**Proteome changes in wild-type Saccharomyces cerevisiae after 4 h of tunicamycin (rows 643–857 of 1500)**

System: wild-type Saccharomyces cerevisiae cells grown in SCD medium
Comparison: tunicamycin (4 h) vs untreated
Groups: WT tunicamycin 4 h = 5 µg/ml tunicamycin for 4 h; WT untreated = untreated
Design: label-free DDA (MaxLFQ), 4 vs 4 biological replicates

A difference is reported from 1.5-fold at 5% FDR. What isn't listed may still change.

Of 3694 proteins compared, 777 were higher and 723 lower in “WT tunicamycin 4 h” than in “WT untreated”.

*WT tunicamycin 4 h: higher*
ARI1, NADPH-dependent aldehyde reductase ARI1: 2.7x, 4/4 agree
MUK1, Protein MUK1: 2.7x, 4/4 agree
YOR020W-A, Uncharacterized protein YOR020W-A: 2.7x, 4/4 agree
LCB5, Sphingoid long chain base kinase 5: 2.7x, 4/4 agree
YPL150W, Putative serine/threonine-protein kinase YPL150W: 2.7x, 4/4 agree
SDH8, Succinate dehydrogenase assembly factor 4, mitochondrial: 2.7x, 4/4 agree
THI6, Thiamine biosynthetic bifunctional enzyme: 2.7x, 4/4 agree
CSC1, Calcium permeable stress-gated cation channel 1: 2.7x, 4/4 agree
MIX14, Mitochondrial intermembrane space cysteine motif-containing protein MIX14: 2.7x, 4/4 agree
RDL1, Thiosulfate:glutathione sulfurtransferase: 2.6x, 4/4 agree
ADP1, Probable ATP-dependent permease: 2.6x, 4/4 agree
IOC3, ISWI one complex protein 3: 2.6x, 4/4 agree
NUS1, Dehydrodolichyl diphosphate synthase complex subunit NUS1: 2.6x, 4/4 agree
GEM1, Mitochondrial Rho GTPase 1: 2.6x, 4/4 agree
KHA1, K(+)/H(+) antiporter 1: 2.6x, 4/4 agree
AIM41, Altered inheritance of mitochondria protein 41, mitochondrial: 2.6x, 4/4 agree
SDH3, Succinate dehydrogenase [ubiquinone] cytochrome b subunit, mitochondrial: 2.6x, 4/4 agree
GPA2, Guanine nucleotide-binding protein alpha-2 subunit: 2.6x, 4/4 agree
SWA2, Auxilin-like clathrin uncoating factor SWA2: 2.6x, 4/4 agree
VPS15, Serine/threonine-protein kinase VPS15: 2.6x, 4/4 agree
SLM5, Asparagine--tRNA ligase, mitochondrial: 2.6x, 4/4 agree
ECM30, Protein ECM30: 2.6x, 4/4 agree
CPR2, Peptidyl-prolyl cis-trans isomerase B: 2.6x, 4/4 agree
KIN1, Serine/threonine protein kinase KIN1: 2.6x, 4/4 agree
TWF1, Twinfilin-1: 2.6x, 4/4 agree
COQ11, MIOREX complex component 2: 2.6x, 4/4 agree
YDR109C, D-ribulokinase YDR109C: 2.6x, 4/4 agree
INP52, Polyphosphatidylinositol phosphatase INP52: 2.6x, 4/4 agree
ARA2, D-arabinose 1-dehydrogenase: 2.6x, 4/4 agree
CMK1, Calcium/calmodulin-dependent protein kinase I: 2.6x, 4/4 agree
MHP1, MAP-homologous protein 1: 2.5x, 4/4 agree
SFB2, SED5-binding protein 2: 2.5x, 4/4 agree
MRX3, MIOREX complex component 3: 2.5x, 4/4 agree
ISN1, IMP-specific 5'-nucleotidase 1: 2.5x, 4/4 agree
PEX7, Peroxisomal targeting signal 2 receptor: 2.5x, 4/4 agree
ESC1, Silent chromatin protein ESC1: 2.5x, 4/4 agree
SHY1, Cytochrome oxidase assembly protein SHY1: 2.5x, 4/4 agree
PGC1, Phosphatidylglycerol phospholipase C: 2.5x, 4/4 agree
SNX4, Sorting nexin-4: 2.5x, 4/4 agree
FPR2, Peptidyl-prolyl cis-trans isomerase FPR2: 2.5x, 4/4 agree
PMI40, Mannose-6-phosphate isomerase: 2.5x, 4/4 agree
SHE4, SWI5-dependent HO expression protein 4: 2.5x, 4/4 agree
LEU2, 3-isopropylmalate dehydrogenase: 2.5x, 2/2 agree
RAV1, Regulator of V-ATPase in vacuolar membrane protein 1: 2.5x, 4/4 agree
MXR2, Peptide methionine sulfoxide reductase 2: 2.5x, 4/4 agree
VPS5, Vacuolar protein sorting-associated protein 5: 2.5x, 4/4 agree
YDR131C, F-box protein YDR131C: 2.5x, 4/4 agree
CIS3, Cell wall mannoprotein CIS3: 2.5x, 4/4 agree
LCL2, Long chronological lifespan protein 2: 2.5x, 4/4 agree
YOR1, Oligomycin resistance ATP-dependent permease YOR1: 2.5x, 4/4 agree
ATG33, Autophagy-related protein 33: 2.5x, 4/4 agree
HSP31, Glutathione-independent glyoxalase HSP31: 2.5x, 4/4 agree
DAK1, Dihydroxyacetone kinase 1: 2.5x, 4/4 agree
STE11, Serine/threonine-protein kinase STE11: 2.4x, 4/4 agree
YPL067C, Uncharacterized protein YPL067C: 2.4x, 4/4 agree
SCJ1, DnaJ-related protein SCJ1: 2.4x, 4/4 agree
SEC12, Guanine nucleotide-exchange factor SEC12: 2.4x, 4/4 agree
YJL068C, S-formylglutathione hydrolase: 2.4x, 4/4 agree
SSA1, Heat shock protein SSA1: 2.4x, 4/4 agree
TRX3, Thioredoxin-3, mitochondrial: 2.4x, 4/4 agree
POR1, Non-selective voltage-gated ion channel 1: 2.4x, 4/4 agree
ROT1, Protein ROT1: 2.4x, 4/4 agree
OSW7, Outer spore wall protein 7: 2.4x, 4/4 agree
KTR4, Probable mannosyltransferase KTR4: 2.4x, 4/4 agree
STV1, V-type proton ATPase subunit a, Golgi isoform: 2.4x, 4/4 agree
SIP5, Protein SIP5: 2.4x, 4/4 agree
SUB1, RNA polymerase II transcriptional coactivator SUB1: 2.4x, 4/4 agree
MPM1, Mitochondrial peculiar membrane protein 1: 2.4x, 4/4 agree
TMN2, Transmembrane 9 superfamily member 2: 2.4x, 4/4 agree
MHO1, MEMO1 family protein MHO1: 2.4x, 4/4 agree
DFR1, Dihydrofolate reductase: 2.4x, 4/4 agree
MCR1, NADH-cytochrome b5 reductase 2: 2.4x, 4/4 agree
YPR003C, Putative sulfate transporter YPR003C: 2.4x, 4/4 agree
IGO1, mRNA stability protein IGO1: 2.3x, 4/4 agree
PCL8, PHO85 cyclin-8: 2.3x, 4/4 agree
ECM32, Putative ATP-dependent RNA helicase ECM32: 2.3x, 4/4 agree
AIM14, Probable metalloreductase AIM14: 2.3x, 4/4 agree
YBR287W, Uncharacterized transporter YBR287W: 2.3x, 4/4 agree
PDE1, 3',5'-cyclic-nucleotide phosphodiesterase 1: 2.3x, 4/4 agree
FUB1, Silencing boundary-establishment protein FUB1: 2.3x, 4/4 agree
ARF2, ADP-ribosylation factor 2: 2.3x, 4/4 agree
HSP82, ATP-dependent molecular chaperone HSP82: 2.3x, 4/4 agree
DSD1, D-serine dehydratase: 2.3x, 4/4 agree
YNL320W, Uncharacterized membrane protein YNL320W: 2.3x, 4/4 agree
CBP4, Assembly factor CBP4: 2.3x, 4/4 agree
YLR225C, Uncharacterized SVF1-like protein YLR225C: 2.3x, 4/4 agree
DAP2, Dipeptidyl aminopeptidase B: 2.3x, 4/4 agree
SCO2, Protein SCO2, mitochondrial: 2.3x, 4/4 agree
SDH1, Succinate dehydrogenase [ubiquinone] flavoprotein subunit, mitochondrial: 2.3x, 4/4 agree
HAL5, Serine/threonine-protein kinase HAL5: 2.2x, 4/4 agree
MDL2, ATP-dependent permease MDL2, mitochondrial: 2.2x, 4/4 agree
FPK1, Flippase kinase 1: 2.2x, 4/4 agree
ACF2, Glucan endo-1,3-beta-D-glucosidase 2: 2.2x, 4/4 agree
MPC1, Mitochondrial pyruvate carrier 1: 2.2x, 4/4 agree
RIM20, pH-response regulator protein palA/RIM20: 2.2x, 4/4 agree
BET4, Geranylgeranyl transferase type-2 subunit alpha: 2.2x, 4/4 agree
EMA19, Efficient mitochondria targeting-associated protein 19: 2.2x, 4/4 agree
UMP1, Proteasome maturation factor UMP1: 2.2x, 3/3 agree
TSL1, Trehalose synthase complex regulatory subunit TSL1: 2.2x, 4/4 agree
BFR1, Nuclear segregation protein BFR1: 2.2x, 4/4 agree
TIP41, Type 2A phosphatase activator TIP41: 2.2x, 4/4 agree
YJR142W, Uncharacterized protein YJR142W: 2.2x, 4/4 agree
ARE2, Sterol O-acyltransferase 2: 2.2x, 4/4 agree
FMP25, Protein FMP25, mitochondrial: 2.2x, 4/4 agree
SDH5, Succinate dehydrogenase assembly factor 2, mitochondrial: 2.2x, 4/4 agree
UBP15, Ubiquitin carboxyl-terminal hydrolase 15: 2.2x, 4/4 agree
OSH6, Oxysterol-binding protein homolog 6: 2.2x, 4/4 agree

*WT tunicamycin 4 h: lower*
RRP17, Ribosomal RNA-processing protein 17: 2x, 4/4 agree
TRM13, tRNA:m(4)X modification enzyme TRM13: 2x, 3/3 agree
SPC42, Spindle pole body component SPC42: 2x, 4/4 agree
SYF2, Pre-mRNA-splicing factor SYF2: 2x, 3/3 agree
RPC37, DNA-directed RNA polymerase III subunit RPC5: 2x, 4/4 agree
NHP2, H/ACA ribonucleoprotein complex subunit NHP2: 2x, 4/4 agree
ETT1, Enhancer of translation termination 1: 2x, 4/4 agree
SSB2, Ribosome-associated molecular chaperone SSB2: 2x, 4/4 agree
HNM1, Choline transporter: 2x, 4/4 agree
PPT1, Serine/threonine-protein phosphatase T: 2x, 4/4 agree
DIM1, Dimethyladenosine transferase: 2x, 4/4 agree
UTP4, U3 small nucleolar RNA-associated protein 4: 2x, 4/4 agree
NAN1, NET1-associated nuclear protein 1: 2x, 4/4 agree
RPF2, Ribosome biogenesis protein RPF2: 2x, 4/4 agree
SAM4, Homocysteine S-methyltransferase 2: 2x, 4/4 agree
BFR2, Protein BFR2: 2x, 4/4 agree
RPS16B/RPS16A, Small ribosomal subunit protein uS9B: 2x, 4/4 agree
NOP16, Nucleolar protein 16: 2x, 4/4 agree
RPL6A, Large ribosomal subunit protein eL6A: 2x, 4/4 agree
NOP12, Nucleolar protein 12: 2x, 4/4 agree
GLN1, Glutamine synthetase: 2x, 4/4 agree
ORC3, Origin recognition complex subunit 3: 2x, 4/4 agree
UTP23, rRNA-processing protein UTP23: 2x, 4/4 agree
DBP9, ATP-dependent RNA helicase DBP9: 2x, 4/4 agree
RPS7A, Small ribosomal subunit protein eS7A: 2x, 4/4 agree
RPA49, DNA-directed RNA polymerase I subunit RPA49: 2x, 4/4 agree
RPL30, Large ribosomal subunit protein eL30: 2x, 4/4 agree
RPL16A, Large ribosomal subunit protein uL13A: 2x, 4/4 agree
ECM16, Probable ATP-dependent RNA helicase DHR1: 2x, 4/4 agree
UTP9, U3 small nucleolar RNA-associated protein 9: 2x, 4/4 agree
HPM1, Histidine protein methyltransferase 1: 2x, 4/4 agree
RPL6B, Large ribosomal subunit protein eL6B: 2x, 4/4 agree
PWP1, Periodic tryptophan protein 1: 2x, 4/4 agree
DUS3, tRNA-dihydrouridine(47) synthase [NAD(P)(+)]: 2x, 4/4 agree
RPL35B/RPL35A, Large ribosomal subunit protein uL29B: 2x, 4/4 agree
VPS75, Vacuolar protein sorting-associated protein 75: 2x, 3/3 agree
RPC40, DNA-directed RNA polymerases I and III subunit RPAC1: 2x, 4/4 agree
RPS5, Small ribosomal subunit protein uS7: 2x, 4/4 agree
TIF35, Eukaryotic translation initiation factor 3 subunit G: 2x, 4/4 agree
HMT1, Protein arginine N-methyltransferase 1: 2x, 4/4 agree
RPS9B, Small ribosomal subunit protein uS4B: 2x, 4/4 agree
RPL38, Large ribosomal subunit protein eL38: 2x, 4/4 agree
RPL17B, Large ribosomal subunit protein uL22B: 2x, 4/4 agree
RPL4A, Large ribosomal subunit protein uL4A: 2x, 4/4 agree
POL2, DNA polymerase epsilon catalytic subunit A: 2x, 4/4 agree
SWI4, Regulatory protein SWI4: 2x, 4/4 agree
SOV1, Protein SOV1, mitochondrial: 2x, 2/2 agree
UTP8, U3 small nucleolar RNA-associated protein 8: 2x, 4/4 agree
MRM1, rRNA methyltransferase 1, mitochondrial: 2x, 2/2 agree
RPS21B, Small ribosomal subunit protein eS21B: 2x, 4/4 agree
YVH1, Tyrosine-protein phosphatase YVH1: 2x, 4/4 agree
APL1, AP-2 complex subunit beta: 2x, 4/4 agree
LRP1, Exosome complex protein LRP1: 2x, 4/4 agree
UTP15, U3 small nucleolar RNA-associated protein 15: 2x, 4/4 agree
RPP1, Ribonuclease P/MRP protein subunit RPP1: 2x, 4/4 agree
RLF2, Chromatin assembly factor 1 subunit A: 2x, 4/4 agree
RPL25, Large ribosomal subunit protein uL23: 2x, 4/4 agree
RPS18B/RPS18A, Small ribosomal subunit protein uS13B: 1.9x, 4/4 agree
RPC34, DNA-directed RNA polymerase III subunit RPC6: 1.9x, 4/4 agree
PRP21, Pre-mRNA-splicing factor PRP21: 1.9x, 4/4 agree
SNU13, 13 kDa ribonucleoprotein-associated protein: 1.9x, 4/4 agree
RPL2B/RPL2A, Large ribosomal subunit protein uL2B: 1.9x, 4/4 agree
EIS1, Eisosome protein 1: 1.9x, 4/4 agree
STE4, Guanine nucleotide-binding protein subunit beta: 1.9x, 4/4 agree
RPS2, Small ribosomal subunit protein uS5: 1.9x, 4/4 agree
HGH1, Protein HGH1: 1.9x, 4/4 agree
RPA34, DNA-directed RNA polymerase I subunit RPA34: 1.9x, 4/4 agree
URA3, Orotidine 5'-phosphate decarboxylase: 1.9x, 4/4 agree
RNH70, RNA exonuclease 1: 1.9x, 4/4 agree
PUF6, Pumilio homology domain family member 6: 1.9x, 4/4 agree
UTP5, U3 small nucleolar RNA-associated protein 5: 1.9x, 4/4 agree
RPS1A, Small ribosomal subunit protein eS1A: 1.9x, 4/4 agree
RPL5, Large ribosomal subunit protein uL18: 1.9x, 4/4 agree
FPR4, FK506-binding protein 4: 1.9x, 4/4 agree
ODC2, Mitochondrial 2-oxodicarboxylate carrier 2: 1.9x, 4/4 agree
MEU1, S-methyl-5'-thioadenosine phosphorylase: 1.9x, 4/4 agree
RPS6B/RPS6A, Small ribosomal subunit protein eS6B: 1.9x, 4/4 agree
TAT1, Valine/tyrosine/tryptophan amino-acid permease 1: 1.9x, 4/4 agree
TRM2, tRNA (uracil(54)-C(5))-methyltransferase: 1.9x, 4/4 agree
MCM3, DNA replication licensing factor MCM3: 1.9x, 4/4 agree
ORM1, Protein ORM1: 1.9x, 4/4 agree
RIO2, Serine/threonine-protein kinase RIO2: 1.9x, 4/4 agree
RPL22A, Large ribosomal subunit protein eL22A: 1.9x, 4/4 agree
RPS13, Small ribosomal subunit protein uS15: 1.9x, 4/4 agree
RPL13B, Large ribosomal subunit protein eL13B: 1.9x, 4/4 agree
CHO1, CDP-diacylglycerol--serine O-phosphatidyltransferase: 1.9x, 4/4 agree
RPS1B, Small ribosomal subunit protein eS1B: 1.9x, 4/4 agree
BUD14, Bud site selection protein 14: 1.9x, 3/3 agree
REE1, Regulation of enolase protein 1: 1.9x, 4/4 agree
RCM1, 25S rRNA (cytosine(2278)-C(5))-methyltransferase: 1.9x, 4/4 agree
ESF1, Pre-rRNA-processing protein ESF1: 1.9x, 4/4 agree
RPS26A, Small ribosomal subunit protein eS26A: 1.9x, 4/4 agree
RPL12B/RPL12A, Large ribosomal subunit protein uL11B: 1.9x, 4/4 agree
IPI1, Pre-rRNA-processing protein IPI1: 1.9x, 4/4 agree
PWP2, Periodic tryptophan protein 2: 1.9x, 4/4 agree
SSB1, Ribosome-associated molecular chaperone SSB1: 1.9x, 4/4 agree
RPA135, DNA-directed RNA polymerase I subunit RPA135: 1.9x, 4/4 agree
RPC19, DNA-directed RNA polymerases I and III subunit RPAC2: 1.9x, 4/4 agree
RPP0, Large ribosomal subunit protein uL10: 1.9x, 4/4 agree
RPP2A, Large ribosomal subunit protein P2A: 1.9x, 4/4 agree
ARG5,6, Protein ARG5,6, mitochondrial: 1.9x, 4/4 agree
TEF4, Elongation factor 1-gamma 2: 1.9x, 4/4 agree
SUI3, Eukaryotic translation initiation factor 2 subunit beta: 1.9x, 4/4 agree
NSA1, Ribosome biogenesis protein NSA1: 1.9x, 4/4 agree
YGR210C, Uncharacterized GTP-binding protein YGR210C: 1.9x, 4/4 agree
EKI1, Ethanolamine kinase: 1.9x, 3/3 agree
UTP11, U3 small nucleolar RNA-associated protein 11: 1.9x, 4/4 agree
RPS3, Small ribosomal subunit protein uS3: 1.9x, 4/4 agree